Title: PLCD1 – 1-phosphatidylinositol 4,5-bisphosphate phosphodiesterase delta-1, Bos taurus [P10895]

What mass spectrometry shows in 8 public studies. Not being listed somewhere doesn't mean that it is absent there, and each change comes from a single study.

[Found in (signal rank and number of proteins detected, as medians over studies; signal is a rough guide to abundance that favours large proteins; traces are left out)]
  rumen epithelium — #320 of 3000 (1 study)
  arcuate nucleus — #1300 of 4300 (1 study)
  kidney — #1800 of 5200 (1 study)
  submandibular gland — #1600 of 3100 (1 study)
  granulosa cells — #2000 of 4100 (1 study)
  testis — #2500 of 4400 (1 study)
  myoblasts — #2800 of 4800 (1 study)

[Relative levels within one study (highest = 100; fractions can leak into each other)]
  ovarian medulla decellularized extracellular matrix 100, ovarian cortex decellularized extracellular matrix 58, oviduct decellularized extracellular matrix 30, endometrium decellularized extracellular matrix 30

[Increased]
  conventional differentiation medium vs undifferentiated myoblasts in myoblast medium — primary bovine myoblast lines derived from skeletal muscle and expanded in culture — 2.1-fold (n=2)

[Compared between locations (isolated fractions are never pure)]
  ovarian cortex vs ovarian medulla — Bos taurus decellularized extracellular matrix — 1.7-fold lower (n=10)